**Pseudomonas aeruginosa cpbD (Chitin-binding protein CbpD)**

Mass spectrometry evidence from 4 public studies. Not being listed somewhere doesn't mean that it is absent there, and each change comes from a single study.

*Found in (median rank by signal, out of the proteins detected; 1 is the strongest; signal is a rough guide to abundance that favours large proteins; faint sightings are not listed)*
• pellicle biofilm  #13 of 1800 (1 study)

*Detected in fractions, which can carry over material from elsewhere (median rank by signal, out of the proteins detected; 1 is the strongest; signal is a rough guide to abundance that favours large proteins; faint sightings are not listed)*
• cultured cells, polyphosphate granule-enriched pellet  #160 of 720 (1 study)

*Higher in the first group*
• 6 h vs 1 h of growth [Pseudomonas aeruginosa PA14 liquid cultures]: 3.5× (n=4)
• 10 h vs 1 h of growth [Pseudomonas aeruginosa PA14 liquid cultures]: 2.4× (n=4)

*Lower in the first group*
• nutrient-replete growth vs 48 h nitrogen starvation [Pseudomonas aeruginosa UCBPP-PA14 cells in MOPS minimal medium]: 26× (n=4)